== Rattus norvegicus Scgb1a1 (Uteroglobin) ==

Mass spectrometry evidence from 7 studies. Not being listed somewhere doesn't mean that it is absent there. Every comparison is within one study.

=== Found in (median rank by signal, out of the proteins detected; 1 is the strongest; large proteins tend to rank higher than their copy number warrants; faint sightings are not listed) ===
lung; no. 15 of 5100 (3 studies, 8 to 25)
bronchoalveolar lavage fluid; no. 22 of 470 (1 study)
kidney; no. 2100 of 7600 (2 studies, 1800 to 2400)
urine; no. 1100 of 1900 (1 study)

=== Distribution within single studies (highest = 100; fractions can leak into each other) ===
lung 100, skeletal muscle 1, kidney 1
lung 100, kidney 1

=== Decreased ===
bile acid diet (1% w/w, 10 days) vs control diet, in colonic epithelial cells isolated from male Wistar Munich rats: 1.5-fold (n=5)

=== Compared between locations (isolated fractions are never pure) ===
kidney vs lung, in Rattus norvegicus: 150-fold lower (n=8, technical repeats)
lung vs kidney, in Rattus norvegicus: 140-fold higher (n=4)
skeletal muscle vs heart, in Rattus norvegicus: quantified only in muscle (n=8, technical repeats)